## CELE_Y12A6A.1 (TPM domain-containing protein), Caenorhabditis elegans

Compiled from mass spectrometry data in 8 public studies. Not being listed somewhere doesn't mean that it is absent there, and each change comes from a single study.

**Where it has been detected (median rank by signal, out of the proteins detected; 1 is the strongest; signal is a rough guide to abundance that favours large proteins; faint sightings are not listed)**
  whole organism; #2200 of 4400 (2 studies, 2100 to 2300)
  dauer larva; #1900 of 3100 (1 study)
  whole body; #2800 of 4900 (2 studies, 2600 to 3000)
  young adult; #3000 of 5200 (2 studies, 2900 to 3100)
  whole animal; #3600 of 6000 (1 study)